Whole-cell proteome of naive mouse embryonic stem cells in 2i/LIF [1-538 of 6995]

Mouse J1 embryonic stem cells were held in the naive, ground state of pluripotency in serum-free N2B27 medium with LIF and the two inhibitors PD0325901 (MEK) and CHIR99021 (GSK3), known together as 2i. Whole cells were lysed in guanidinium buffer and their proteins were measured by label-free data-independent acquisition mass spectrometry. Naive cells resemble the pre-implantation epiblast, before the formative and primed phases that follow implantation.

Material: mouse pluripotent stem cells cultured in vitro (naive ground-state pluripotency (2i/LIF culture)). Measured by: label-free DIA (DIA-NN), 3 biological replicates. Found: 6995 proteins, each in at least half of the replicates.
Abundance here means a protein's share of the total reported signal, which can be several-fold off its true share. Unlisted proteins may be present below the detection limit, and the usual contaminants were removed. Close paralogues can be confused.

Symbol	Description	Share (%)
H2bc18	Histone H2B type 2-B	3.3
H2ax	Histone H2AX	2.5
H4c1	Histone H4	2.4
Rps27a	Ubiquitin-ribosomal protein eS31 fusion protein	1.8
H3c1/H3c2	Histone H3.1	1.6
Ppia	Peptidyl-prolyl cis-trans isomerase A	1.4
Eef1a1	Elongation factor 1-alpha 1	1.3
Hsp90aa1	Heat shock protein HSP 90-alpha	1.3
Tubb5	Tubulin beta-5 chain	1
Eno1	Alpha-enolase	0.97
Gapdh	Glyceraldehyde-3-phosphate dehydrogenase	0.89
Hsp90ab1	Heat shock protein HSP 90-beta	0.86
Actb	Actin, cytoplasmic 1	0.82
H1-2	Histone H1.2	0.68
Prdx1	Peroxiredoxin-1	0.65
Pkm	Pyruvate kinase PKM	0.65
Mif	Macrophage migration inhibitory factor	0.62
Nme1	Nucleoside diphosphate kinase A	0.51
Hmgb2	High mobility group protein B2	0.49
Ncl	Nucleolin	0.49
Rpl6	Large ribosomal subunit protein eL6	0.48
H2az1/H2az2	Histone H2A.Z	0.48
Hspa8	Heat shock cognate 71 kDa protein	0.46
Tuba1c	Tubulin alpha-1C chain	0.46
Cfl1	Cofilin-1	0.43
Aldoa	Fructose-bisphosphate aldolase A	0.42
Ran	GTP-binding nuclear protein Ran	0.42
Rpl12	Large ribosomal subunit protein uL11	0.41
Rpl27a	Large ribosomal subunit protein uL15	0.41
Acta2	Actin, aortic smooth muscle	0.4
Npm1	Nucleophosmin	0.39
Rps20	Small ribosomal subunit protein uS10	0.37
Nme2	Nucleoside diphosphate kinase B	0.36
Prdx4	Peroxiredoxin-4	0.34
Tubb4b	Tubulin beta-4B chain	0.34
Rpl14	Large ribosomal subunit protein eL14	0.33
H1-4	Histone H1.4	0.33
Rplp2	Large ribosomal subunit protein P2	0.33
H2ac4/H2ac6/H2ac7/…	Histone H2A type 1-B	0.33
Rpl24	Large ribosomal subunit protein eL24	0.32
Eif5a	Eukaryotic translation initiation factor 5A-1	0.32
Rpl18	Large ribosomal subunit protein eL18	0.32
Pfn1	Profilin-1	0.31
Rpl35	Large ribosomal subunit protein uL29	0.31
Rps16	Small ribosomal subunit protein uS9	0.31
Pgk1	Phosphoglycerate kinase 1	0.3
Ywhaz	14-3-3 protein zeta/delta	0.3
Rps6	Small ribosomal subunit protein eS6	0.29
Calr	Calreticulin	0.29
Trim28	Transcription intermediary factor 1-beta	0.28
Atp5f1b	ATP synthase F(1) complex catalytic subunit beta, mitochondrial	0.28
Rps25	Small ribosomal subunit protein eS25	0.28
Rpl11	Large ribosomal subunit protein uL5	0.28
Rpl38	Large ribosomal subunit protein eL38	0.28
Rpl22	Large ribosomal subunit protein eL22	0.27
Rps3a	Small ribosomal subunit protein eS1	0.27
Hspd1	60 kDa heat shock protein, mitochondrial	0.27
Hspe1	10 kDa heat shock protein, mitochondrial	0.27
Rpl10	Large ribosomal subunit protein uL16	0.26
Rpl13a	Large ribosomal subunit protein uL13	0.26
Txn	Thioredoxin	0.26
Hnrnpa3	Heterogeneous nuclear ribonucleoprotein A3	0.26
Ywhae	14-3-3 protein epsilon	0.25
Vdac3	Non-selective voltage-gated ion channel VDAC3	0.25
Hsp90b1	Endoplasmin	0.25
Rpl4	Large ribosomal subunit protein uL4	0.25
Rps23	Small ribosomal subunit protein uS12	0.25
Naca	Nascent polypeptide-associated complex subunit alpha, muscle-specific form	0.25
Hnrnpk	Heterogeneous nuclear ribonucleoprotein K	0.25
Set	Protein SET	0.25
Rpl10a	Large ribosomal subunit protein uL1	0.25
Hnrnpa1	Heterogeneous nuclear ribonucleoprotein A1	0.24
Atp5f1a	ATP synthase F(1) complex subunit alpha, mitochondrial	0.24
Rps2	Small ribosomal subunit protein uS5	0.24
Hnrnpd	Heterogeneous nuclear ribonucleoprotein D0	0.23
Rps12	Small ribosomal subunit protein eS12	0.23
Ckb	Creatine kinase B-type	0.23
Rpl35a	Large ribosomal subunit protein eL33	0.22
Rps14	Small ribosomal subunit protein uS11	0.22
Rpl32	Large ribosomal subunit protein eL32	0.22
Rps3	Small ribosomal subunit protein uS3	0.22
H1-5	Histone H1.5	0.22
Hnrnpc	Heterogeneous nuclear ribonucleoproteins C1/C2	0.22
Slc25a5	ADP/ATP translocase 2	0.22
Nasp	Nuclear autoantigenic sperm protein	0.22
Cct8	T-complex protein 1 subunit theta	0.2
Rps18	Small ribosomal subunit protein uS13	0.2
Eef2	Elongation factor 2	0.2
Rpl3	Large ribosomal subunit protein uL3	0.2
Rpl23a	Large ribosomal subunit protein uL23	0.2
Tpm3	Tropomyosin alpha-3 chain	0.19
Psmd8	26S proteasome non-ATPase regulatory subunit 8	0.19
Pcbp2	Poly(rC)-binding protein 2	0.19
Rpl7a	Large ribosomal subunit protein eL8	0.19
Rps24	Small ribosomal subunit protein eS24	0.19
Ldha	L-lactate dehydrogenase A chain	0.19
Rps19	Small ribosomal subunit protein eS19	0.19
Pcna	Proliferating cell nuclear antigen	0.19
Pcbp1	Poly(rC)-binding protein 1	0.19
Fau	Ubiquitin-like FUBI-ribosomal protein eS30 fusion protein	0.19
Rplp0	Large ribosomal subunit protein uL10	0.18
Stmn1	Stathmin	0.18
Rps15a	Small ribosomal subunit protein uS8	0.18
Pebp1	Phosphatidylethanolamine-binding protein 1	0.18
Rps8	Small ribosomal subunit protein eS8	0.18
Rps21	Small ribosomal subunit protein eS21	0.18
Rpl15	Large ribosomal subunit protein eL15	0.17
Rpl17	Large ribosomal subunit protein uL22	0.17
Hnrnpu	Heterogeneous nuclear ribonucleoprotein U	0.17
Rps9	Small ribosomal subunit protein uS4	0.16
Stip1	Stress-induced-phosphoprotein 1	0.16
Rps4x	Small ribosomal subunit protein eS4	0.16
Rpl18a	Large ribosomal subunit protein eL20	0.16
Eef1b	Elongation factor 1-beta	0.16
Rpl9	Large ribosomal subunit protein uL6	0.16
Cct6a	T-complex protein 1 subunit zeta	0.16
Rpl7	Large ribosomal subunit protein uL30	0.16
Sod1	Superoxide dismutase [Cu-Zn]	0.15
Tuba4a	Tubulin alpha-4A chain	0.15
Ddx39a	ATP-dependent RNA helicase DDX39A	0.15
Prdx2	Peroxiredoxin-2	0.14
Rpsa	Small ribosomal subunit protein uS2	0.14
Eif4a1	Eukaryotic initiation factor 4A-I	0.14
Rpl19	Large ribosomal subunit protein eL19	0.14
Ldhb	L-lactate dehydrogenase B chain	0.14
Rps11	Small ribosomal subunit protein uS17	0.14
Ywhaq	14-3-3 protein theta	0.14
Hnrnpf	Heterogeneous nuclear ribonucleoprotein F	0.13
Rpl26	Large ribosomal subunit protein uL24	0.13
Ptges3	Prostaglandin E synthase 3	0.13
Rpl27	Large ribosomal subunit protein eL27	0.13
St13	Hsc70-interacting protein	0.13
Pabpc1	Polyadenylate-binding protein 1	0.13
Rpl5	Large ribosomal subunit protein uL18	0.13
Pgam1	Phosphoglycerate mutase 1	0.13
Asns	Asparagine synthetase [glutamine-hydrolyzing]	0.13
Ptbp1	Polypyrimidine tract-binding protein 1	0.13
Hnrnpab	Heterogeneous nuclear ribonucleoprotein A/B	0.13
Tpi1	Triosephosphate isomerase	0.13
Tpt1	Translationally-controlled tumor protein	0.12
Pa2g4	Proliferation-associated protein 2G4	0.12
Vdac1	Non-selective voltage-gated ion channel VDAC1	0.12
Hnrnpa2b1	Heterogeneous nuclear ribonucleoproteins A2/B1	0.12
Lap3	Cytosol aminopeptidase	0.12
Hspa9	Stress-70 protein, mitochondrial	0.12
Rpl23	Large ribosomal subunit protein uL14	0.12
Rpl31	Large ribosomal subunit protein eL31	0.12
Rbbp7	Histone-binding protein RBBP7	0.12
Rps7	Small ribosomal subunit protein eS7	0.12
Calm3	Calmodulin-3	0.12
Hspb1	Heat shock protein beta-1	0.12
U2af2	Splicing factor U2AF 65 kDa subunit	0.12
Rpl13	Large ribosomal subunit protein eL13	0.11
Parp1	Poly [ADP-ribose] polymerase 1	0.11
Mdh2	Malate dehydrogenase, mitochondrial	0.11
Rack1	Small ribosomal subunit protein RACK1	0.11
Rpl30	Large ribosomal subunit protein eL30	0.11
Cct3	T-complex protein 1 subunit gamma	0.11
Ranbp1	Ran-specific GTPase-activating protein	0.11
Cct5	T-complex protein 1 subunit epsilon	0.11
Rps13	Small ribosomal subunit protein uS15	0.11
Ftl1	Ferritin light chain 1	0.11
Tubb2b	Tubulin beta-2B chain	0.11
Anp32a	Acidic leucine-rich nuclear phosphoprotein 32 family member A	0.11
Impdh2	Inosine-5'-monophosphate dehydrogenase 2	0.11
Tkt	Transketolase	0.11
Ddx5	Probable ATP-dependent RNA helicase DDX5	0.11
Rps15	Small ribosomal subunit protein uS19	0.11
Vim	Vimentin	0.1
Cct4	T-complex protein 1 subunit delta	0.1
Akr1b1	Aldo-keto reductase family 1 member B1	0.1
Rps17	Small ribosomal subunit protein eS17	0.1
Fus	RNA-binding protein FUS	0.1
Cct7	T-complex protein 1 subunit eta	0.1
Dstn	Destrin	0.1
Ptbp2	Polypyrimidine tract-binding protein 2	0.1
Hnrnpm	Heterogeneous nuclear ribonucleoprotein M	0.1
Gdi2	Rab GDP dissociation inhibitor beta	0.099
Ezr	Ezrin	0.099
Glo1	Lactoylglutathione lyase	0.099
Cbln4	Cerebellin-4	0.098
Nutf2	Nuclear transport factor 2	0.098
Snrpd3	Small nuclear ribonucleoprotein Sm D3	0.097
Cbx3	Chromobox protein homolog 3	0.096
Pdia3	Protein disulfide-isomerase A3	0.096
Mdh1	Malate dehydrogenase, cytoplasmic	0.095
Rcc2	Protein RCC2	0.094
Pick1	PRKCA-binding protein	0.091
Nap1l1	Nucleosome assembly protein 1-like 1	0.091
Hmgb1	High mobility group protein B1	0.091
Rpl21	Large ribosomal subunit protein eL21	0.091
Fkbp4	Peptidyl-prolyl cis-trans isomerase FKBP4	0.09
G3bp1	Ras GTPase-activating protein-binding protein 1	0.089
Ppid	Peptidyl-prolyl cis-trans isomerase D	0.089
Hdgf	Hepatoma-derived growth factor	0.088
Lmnb1	Lamin-B1	0.088
Hspa4	Heat shock 70 kDa protein 4	0.088
Ywhag	14-3-3 protein gamma	0.087
Gsta4	Glutathione S-transferase A4	0.087
Hint1	Adenosine 5'-monophosphoramidase HINT1	0.087
Ppib	Peptidyl-prolyl cis-trans isomerase B	0.086
Eif4a3	Eukaryotic initiation factor 4A-III	0.085
Cox5a	Cytochrome c oxidase subunit 5A, mitochondrial	0.084
Atp5po	ATP synthase peripheral stalk subunit OSCP, mitochondrial	0.083
Ube2i	SUMO-conjugating enzyme UBC9	0.083
Srsf7	Serine/arginine-rich splicing factor 7	0.083
Adh5	Alcohol dehydrogenase class-3	0.082
Arhgdia	Rho GDP-dissociation inhibitor 1	0.082
Tcp1	T-complex protein 1 subunit alpha	0.082
Alyref	THO complex subunit 4	0.08
Fbl	rRNA 2'-O-methyltransferase fibrillarin	0.08
Ddx21	Nucleolar RNA helicase 2	0.079
Srsf3	Serine/arginine-rich splicing factor 3	0.079
Taldo1	Transaldolase	0.078
Khdrbs1	KH domain-containing, RNA-binding, signal transduction-associated protein 1	0.078
Cacybp	Calcyclin-binding protein	0.078
Psat1	Phosphoserine aminotransferase	0.077
Hnrnpl	Heterogeneous nuclear ribonucleoprotein L	0.077
Uba1	Ubiquitin-like modifier-activating enzyme 1	0.077
Mreg	Melanoregulin	0.077
Snu13	NHP2-like protein 1	0.077
Vdac2	Non-selective voltage-gated ion channel VDAC2	0.076
H1-1	Histone H1.1	0.076
Ddx39b	Spliceosome RNA helicase Ddx39b	0.074
Rpl8	Large ribosomal subunit protein uL2	0.074
Bcat1	Branched-chain-amino-acid aminotransferase, cytosolic	0.074
Syncrip	Heterogeneous nuclear ribonucleoprotein Q	0.074
Anp32b	Acidic leucine-rich nuclear phosphoprotein 32 family member B	0.073
Pgd	6-phosphogluconate dehydrogenase, decarboxylating	0.073
Igf2bp1	Insulin-like growth factor 2 mRNA-binding protein 1	0.073
Hspa5	Endoplasmic reticulum chaperone BiP	0.072
Rpl37a	Large ribosomal subunit protein eL43	0.072
Ahcy	Adenosylhomocysteinase	0.072
Dbi	Acyl-CoA-binding protein	0.072
Srm	Spermidine synthase	0.072
Btf3	Transcription factor BTF3	0.072
Rpl28	Large ribosomal subunit protein eL28	0.071
Cnn3	Calponin-3	0.071
Cct2	T-complex protein 1 subunit beta	0.071
Psmc3	26S proteasome regulatory subunit 6A	0.07
Ruvbl1	RuvB-like 1	0.069
Hnrnpa0	Heterogeneous nuclear ribonucleoprotein A0	0.069
L1td1	LINE-1 type transposase domain-containing protein 1	0.069
Atp5me	ATP synthase F(0) complex subunit e, mitochondrial	0.069
Macroh2a1	Core histone macro-H2A.1	0.068
Psma7	Proteasome subunit alpha type-7	0.067
Rpl34	Large ribosomal subunit protein eL34	0.067
Lin28a	Protein lin-28 homolog A	0.067
Acly	ATP-citrate synthase	0.067
Fkbp3	Peptidyl-prolyl cis-trans isomerase FKBP3	0.066
Hnrnpdl	Heterogeneous nuclear ribonucleoprotein D-like	0.066
Ube2n	Ubiquitin-conjugating enzyme E2 N	0.065
Ywhah	14-3-3 protein eta	0.065
Sub1	Activated RNA polymerase II transcriptional coactivator p15	0.064
Eif3c	Eukaryotic translation initiation factor 3 subunit C	0.064
Mcm3	DNA replication licensing factor MCM3	0.064
Cstb	Cystatin-B	0.063
Hnrnph1	Heterogeneous nuclear ribonucleoprotein H	0.063
Tmpo	Lamina-associated polypeptide 2, isoforms alpha/zeta	0.063
Elavl1	ELAV-like protein 1	0.063
Atic	Bifunctional purine biosynthesis protein ATIC	0.062
Mybbp1a	Myb-binding protein 1A	0.062
Paics	Bifunctional phosphoribosylaminoimidazole carboxylase/phosphoribosylaminoimidazole succinocarboxamide synthetase	0.062
C1qbp	Complement component 1 Q subcomponent-binding protein, mitochondrial	0.062
Msh2	DNA mismatch repair protein Msh2	0.061
Ptma	Prothymosin alpha	0.061
Snrpb	Small nuclear ribonucleoprotein-associated protein B	0.061
Ass1	Argininosuccinate synthase	0.061
Rps27l	Small ribosomal subunit protein eS27-like	0.06
Shmt2	Serine hydroxymethyltransferase, mitochondrial	0.06
Slc25a4	ADP/ATP translocase 1	0.06
Srsf6	Serine/arginine-rich splicing factor 6	0.06
Eef1g	Elongation factor 1-gamma	0.06
Rps29	Small ribosomal subunit protein uS14	0.06
Gart	Trifunctional purine biosynthetic protein adenosine-3	0.059
P4hb	Protein disulfide-isomerase	0.059
Eef1d	Elongation factor 1-delta	0.059
Puf60	Poly(U)-binding-splicing factor PUF60	0.059
Pdlim1	PDZ and LIM domain protein 1	0.059
Pdhb	Pyruvate dehydrogenase E1 component subunit beta, mitochondrial	0.058
Caprin1	Caprin-1	0.058
Uba2	SUMO-activating enzyme subunit 2	0.058
Fkbp1a	Peptidyl-prolyl cis-trans isomerase FKBP1A	0.058
Lsm2	U6 snRNA-associated Sm-like protein LSm2	0.058
Sfpq	Splicing factor, proline- and glutamine-rich	0.057
Etf1	Eukaryotic peptide chain release factor subunit 1	0.057
Pdia6	Protein disulfide-isomerase A6	0.057
Sae1	SUMO-activating enzyme subunit 1	0.057
Actn4	Alpha-actinin-4	0.056
Canx	Calnexin	0.056
Etfa	Electron transfer flavoprotein subunit alpha, mitochondrial	0.056
Skp1	S-phase kinase-associated protein 1	0.055
Slc3a2	Amino acid transporter heavy chain SLC3A2	0.055
Cdc37	Hsp90 co-chaperone Cdc37	0.055
Psma4	Proteasome subunit alpha type-4	0.055
Cycs	Cytochrome c, somatic	0.054
Nudc	Nuclear migration protein nudC	0.054
Eif4h	Eukaryotic translation initiation factor 4H	0.054
Cand1	Cullin-associated NEDD8-dissociated protein 1	0.054
Txnl1	Thioredoxin-like protein 1	0.053
Timm13	Mitochondrial import inner membrane translocase subunit Tim13	0.053
Rps27	Small ribosomal subunit protein eS27	0.053
Vcp	Transitional endoplasmic reticulum ATPase	0.053
Mcm5	DNA replication licensing factor MCM5	0.053
Get3	ATPase GET3	0.052
Dhx15	ATP-dependent RNA helicase DHX15	0.052
Dhx9	ATP-dependent RNA helicase A	0.052
Rbm39	RNA-binding protein 39	0.052
Srsf1	Serine/arginine-rich splicing factor 1	0.051
Clic1	Chloride intracellular channel protein 1	0.051
Ak2	Adenylate kinase 2, mitochondrial	0.051
Ppa1	Inorganic pyrophosphatase	0.051
Kpnb1	Importin subunit beta-1	0.051
Nono	Non-POU domain-containing octamer-binding protein	0.051
Sumo2	Small ubiquitin-related modifier 2	0.05
Mcm6	DNA replication licensing factor MCM6	0.05
Rps5	Small ribosomal subunit protein uS7	0.049
Septin7	Septin-7	0.049
Sod2	Superoxide dismutase [Mn], mitochondrial	0.048
Farsb	Phenylalanine--tRNA ligase beta subunit	0.048
Ddx3x	ATP-dependent RNA helicase DDX3X	0.048
Rpl36	Large ribosomal subunit protein eL36	0.048
Upp1	Uridine phosphorylase 1	0.048
Rbm8a	RNA-binding protein 8A	0.048
Tardbp	TAR DNA-binding protein 43	0.048
Snrpd2	Small nuclear ribonucleoprotein Sm D2	0.048
Psmb1	Proteasome subunit beta type-1	0.047
Ppp2r1a	Serine/threonine-protein phosphatase 2A 65 kDa regulatory subunit A alpha isoform	0.047
Atox1	Copper transport protein ATOX1	0.047
Myl6	Myosin light polypeptide 6	0.047
Ybx1	Y-box-binding protein 1	0.047
Rplp1	Large ribosomal subunit protein P1	0.046
Rsl1d1	Ribosomal L1 domain-containing protein 1	0.046
Fxr1	RNA-binding protein FXR1	0.046
Aco2	Aconitate hydratase, mitochondrial	0.046
Mthfd1	C-1-tetrahydrofolate synthase, cytoplasmic	0.046
Sars1	Serine--tRNA ligase, cytoplasmic	0.046
Gpi	Glucose-6-phosphate isomerase	0.046
Ruvbl2	RuvB-like 2	0.046
Snrpd1	Small nuclear ribonucleoprotein Sm D1	0.045
Rps26	Small ribosomal subunit protein eS26	0.045
Lars1	Leucine--tRNA ligase, cytoplasmic	0.045
Vat1	Synaptic vesicle membrane protein VAT-1 homolog	0.045
Park7	Parkinson disease protein 7 homolog	0.045
Uqcrb	Cytochrome b-c1 complex subunit 7	0.045
Rbbp4	Histone-binding protein RBBP4	0.045
Eif2s3x	Eukaryotic translation initiation factor 2 subunit 3, X-linked	0.044
Cltc	Clathrin heavy chain 1	0.044
Phgdh	D-3-phosphoglycerate dehydrogenase	0.044
Rps28	Small ribosomal subunit protein eS28	0.044
Pdia4	Protein disulfide-isomerase A4	0.044
Rhoa	Transforming protein RhoA	0.044
Vapa	Vesicle-associated membrane protein-associated protein A	0.044
Aars1	Alanine--tRNA ligase, cytoplasmic	0.043
Atp5mg	ATP synthase F(0) complex subunit g, mitochondrial	0.043
Eif4ebp1	Eukaryotic translation initiation factor 4E-binding protein 1	0.043
Dynll2	Dynein light chain 2, cytoplasmic	0.043
Lrrc59	Leucine-rich repeat-containing protein 59	0.042
Khsrp	Far upstream element-binding protein 2	0.042
Psmc2	26S proteasome regulatory subunit 7	0.042
Akap12	A-kinase anchor protein 12	0.042
Eif2s2	Eukaryotic translation initiation factor 2 subunit 2	0.042
Psmd7	26S proteasome non-ATPase regulatory subunit 7	0.042
Nop56	Nucleolar protein 56	0.042
H2bu2	H2B.U histone 2	0.042
Ilf3	Interleukin enhancer-binding factor 3	0.041
Cs	Citrate synthase, mitochondrial	0.041
Ahsa1	Activator of 90 kDa heat shock protein ATPase homolog 1	0.041
Eif2s1	Eukaryotic translation initiation factor 2 subunit 1	0.041
Cbx5	Chromobox protein homolog 5	0.041
Apex1	DNA repair nuclease/redox regulator APEX1	0.04
Txndc17	Thioredoxin domain-containing protein 17	0.04
Kras	GTPase KRas	0.04
Cox6b1	Cytochrome c oxidase subunit 6B1	0.04
Gspt1	Eukaryotic peptide chain release factor GTP-binding subunit ERF3A	0.04
Got2	Aspartate aminotransferase, mitochondrial	0.04
Tra2b	Transformer-2 protein homolog beta	0.04
Psmd11	26S proteasome non-ATPase regulatory subunit 11	0.04
Ube2v2	Ubiquitin-conjugating enzyme E2 variant 2	0.04
Sumo1	Small ubiquitin-related modifier 1	0.04
Znf706	Zinc finger protein 706	0.04
Ddx1	ATP-dependent RNA helicase DDX1	0.04
Gsr	Glutathione reductase, mitochondrial	0.039
Glrx3	Glutaredoxin-3	0.039
Qdpr	Dihydropteridine reductase	0.039
Ahnak	AHNAK nucleoprotein (desmoyokin)	0.039
Aprt	Adenine phosphoribosyltransferase	0.039
Idh2	Isocitrate dehydrogenase [NADP], mitochondrial	0.039
Rars1	Arginine--tRNA ligase, cytoplasmic	0.039
Psip1	PC4 and SFRS1-interacting protein	0.039
Psma5	Proteasome subunit alpha type-5	0.039
Sap18	Histone deacetylase complex subunit SAP18	0.039
Acadm	Medium-chain specific acyl-CoA dehydrogenase, mitochondrial	0.039
Cse1l	Exportin-2	0.039
Adss2	Adenylosuccinate synthetase isozyme 2	0.038
Mat2a	S-adenosylmethionine synthase isoform type-2	0.038
Lig1	DNA ligase 1	0.038
Magoh/Magohb	Protein mago nashi homolog	0.038
Sugt1	Protein SGT1 homolog	0.038
Safb	Scaffold attachment factor B1	0.038
Rab7a	Ras-related protein Rab-7a	0.038
Idi1	Isopentenyl-diphosphate Delta-isomerase 1	0.038
Gars1	Glycine--tRNA ligase	0.038
Cox5b	Cytochrome c oxidase subunit 5B, mitochondrial	0.038
Rpl36a	Large ribosomal subunit protein eL42	0.038
Kars1	Lysine--tRNA ligase	0.038
Ewsr1	RNA-binding protein EWS	0.037
Ddx17	Probable ATP-dependent RNA helicase DDX17	0.037
Hcfc1	Host cell factor 1	0.037
Cyb5b	Cytochrome b5 type B	0.037
Nars1	Asparagine--tRNA ligase, cytoplasmic	0.037
Cbx1	Chromobox protein homolog 1	0.037
Ywhab	14-3-3 protein beta/alpha	0.037
Phb2	Prohibitin-2	0.037
Rps10	Small ribosomal subunit protein eS10	0.037
Srsf5	Serine/arginine-rich splicing factor 5	0.037
Ssrp1	FACT complex subunit SSRP1	0.037
Gnai2	Guanine nucleotide-binding protein G(i) subunit alpha-2	0.037
Etfb	Electron transfer flavoprotein subunit beta	0.037
Tomm40	Mitochondrial import receptor subunit TOM40 homolog	0.037
Lgals1	Galectin-1	0.037
Supt16	FACT complex subunit	0.037
Tcea1	Transcription elongation factor A protein 1	0.036
Ddb1	DNA damage-binding protein 1	0.036
Amt	Aminomethyltransferase, mitochondrial	0.036
Psma6	Proteasome subunit alpha type-6	0.036
Tpm1	Tropomyosin alpha-1 chain	0.036
Prpf19	Pre-mRNA-processing factor 19	0.036
Tecr	Very-long-chain enoyl-CoA reductase	0.036
Hdac1	Histone deacetylase 1	0.036
Ube2d3	Ubiquitin-conjugating enzyme E2 D3	0.036
Eif3a	Eukaryotic translation initiation factor 3 subunit A	0.036
Actbl2	Beta-actin-like protein 2	0.036
Nop58	Nucleolar protein 58	0.036
Lsm7	U6 snRNA-associated Sm-like protein LSm7	0.035
Kpna2	Importin subunit alpha-1	0.035
Lypla1	Acyl-protein thioesterase 1	0.035
Bclaf1	Bcl-2-associated transcription factor 1	0.035
Atg13	Autophagy-related protein 13	0.035
Atp5pd	ATP synthase peripheral stalk subunit d, mitochondrial	0.035
Pfdn2	Prefoldin subunit 2	0.035
Cox6c	Cytochrome c oxidase subunit 6C	0.035
Pfdn6	Prefoldin subunit 6	0.035
Chd4	Chromodomain-helicase-DNA-binding protein 4	0.035
Alpl	Alkaline phosphatase, tissue-nonspecific isozyme	0.035
Ilf2	Interleukin enhancer-binding factor 2	0.034
Eif3i	Eukaryotic translation initiation factor 3 subunit I	0.034
Ctnna1	Catenin alpha-1	0.034
Iars1	Isoleucine--tRNA ligase, cytoplasmic	0.034
RTRAF	RNA transcription, translation and transport factor protein	0.034
Psmc5	26S proteasome regulatory subunit 8	0.034
Fscn1	Fascin	0.034
Ube2l3	Ubiquitin-conjugating enzyme E2 L3	0.034
Msh6	DNA mismatch repair protein Msh6	0.034
Mrto4	mRNA turnover protein 4 homolog	0.034
Lmnb2	Lamin-B2	0.034
Eif1	Eukaryotic translation initiation factor 1	0.033
Pfas	Phosphoribosylformylglycinamidine synthase	0.033
Eif3j1/Eif3j2	Eukaryotic translation initiation factor 3 subunit J-A	0.033
Prps1	Ribose-phosphate pyrophosphokinase 1	0.033
Flna	Filamin-A	0.033
Psmb7	Proteasome subunit beta type-7	0.033
Pgls	6-phosphogluconolactonase	0.033
Top2a	DNA topoisomerase 2-alpha	0.033
Ufm1	Ubiquitin-fold modifier 1	0.033
Ubr4	E3 ubiquitin-protein ligase UBR4	0.033
Rac1	Ras-related C3 botulinum toxin substrate 1	0.032
Fh	Fumarate hydratase, mitochondrial	0.032
Calu	Calumenin	0.032
Ssb	Lupus La protein homolog	0.032
Ola1	Obg-like ATPase 1	0.032
Dnajc8	DnaJ homolog subfamily C member 8	0.032
Dek	Protein DEK	0.032
Mcm7	DNA replication licensing factor MCM7	0.032
Ipo5	Importin-5	0.032
Naa50	N-alpha-acetyltransferase 50	0.032
Sdhb	Succinate dehydrogenase [ubiquinone] iron-sulfur subunit, mitochondrial	0.032
Eif2a	Eukaryotic translation initiation factor 2A	0.032
Erh	Enhancer of rudimentary homolog	0.032
Bzw1	eIF5-mimic protein 2	0.032
Phb1	Prohibitin 1	0.032
Lbr	Delta(14)-sterol reductase LBR	0.032
Aifm1	Apoptosis-inducing factor 1, mitochondrial	0.031
Eprs1	Bifunctional glutamate/proline--tRNA ligase	0.031
Tagln2	Transgelin-2	0.031
Bax	Apoptosis regulator BAX	0.031
Septin11	Septin-11	0.031
Ubtf	Nucleolar transcription factor 1	0.031
Mcm2	DNA replication licensing factor MCM2	0.031
Psmc6	26S proteasome regulatory subunit 10B	0.031
Snd1	Staphylococcal nuclease domain-containing protein 1	0.031
Hprt1	Hypoxanthine-guanine phosphoribosyltransferase	0.031
Usp5	Ubiquitin carboxyl-terminal hydrolase 5	0.031
Vps35	Vacuolar protein sorting-associated protein 35	0.03
Nedd8	Ubiquitin-like protein NEDD8	0.03
Pdap1	28 kDa heat- and acid-stable phosphoprotein	0.03
Myef2	Myelin expression factor 2	0.03
Eif3k	Eukaryotic translation initiation factor 3 subunit K	0.03
Nifk	MKI67 FHA domain-interacting nucleolar phosphoprotein	0.03
Sdha	Succinate dehydrogenase [ubiquinone] flavoprotein subunit, mitochondrial	0.03
Cars1	Cysteine--tRNA ligase, cytoplasmic	0.03
Blmh	Bleomycin hydrolase	0.03
Psma1	Proteasome subunit alpha type-1	0.03
Nit2	Omega-amidase NIT2	0.03
Aldh2	Aldehyde dehydrogenase, mitochondrial	0.03
Psmc4	26S proteasome regulatory subunit 6B	0.03
Kpna3	Importin subunit alpha-4	0.03
Nmt1	Glycylpeptide N-tetradecanoyltransferase 1	0.03
Dppa5a	Developmental pluripotency-associated protein 5A	0.03
Rpn1	Dolichyl-diphosphooligosaccharide--protein glycosyltransferase subunit 1	0.03
Atp1a1	Sodium/potassium-transporting ATPase subunit alpha-1	0.03
Cox4i1	Cytochrome c oxidase subunit 4 isoform 1, mitochondrial	0.029
Shmt1	Serine hydroxymethyltransferase, cytosolic	0.029
Mtatp8	ATP synthase F(0) complex subunit 8	0.029
Yars	Tyrosine--tRNA ligase	0.029
Qars1	Glutamine--tRNA ligase	0.029
Eif4g1	Eukaryotic translation initiation factor 4 gamma 1	0.029
Eloc	Elongin-C	0.029
Idh1	Isocitrate dehydrogenase [NADP] cytoplasmic	0.029
Gm45871	Predicted gene 45871	0.029
Abce1	ATP-binding cassette sub-family E member 1	0.029
Got1	Aspartate aminotransferase, cytoplasmic	0.029
Eno3	Beta-enolase	0.029
Sf3b3	Splicing factor 3B subunit 3	0.029
Rbmxl1	RNA binding motif protein, X-linked-like-1	0.029
G3bp2	Ras GTPase-activating protein-binding protein 2	0.029
Snx2	Sorting nexin-2	0.029
Mcm4	DNA replication licensing factor MCM4	0.028
Psmd13	26S proteasome non-ATPase regulatory subunit 13	0.028
Api5	Apoptosis inhibitor 5	0.028
Sf3b2	Splicing factor 3B subunit 2	0.028
Top3b	DNA topoisomerase 3-beta-1	0.028
Rap1b	Ras-related protein Rap-1b	0.028
Serbp1	SERPINE1 mRNA-binding protein 1	0.028
Tnpo1	Transportin-1	0.028
Eif3b	Eukaryotic translation initiation factor 3 subunit B	0.028
Psmd4	26S proteasome non-ATPase regulatory subunit 4	0.028
Hnrnpul2	Heterogeneous nuclear ribonucleoprotein U-like protein 2	0.028

Core histones lead the list, followed by abundant housekeeping proteins: translation elongation factor 1-alpha, HSP90 chaperones, cyclophilin A, tubulin, actin and the glycolytic enzymes enolase, GAPDH, pyruvate kinase, aldolase and phosphoglycerate kinase. Many ribosomal proteins and nucleolar proteins such as nucleolin and nucleophosmin also rank high, as expected for fast-growing stem cells.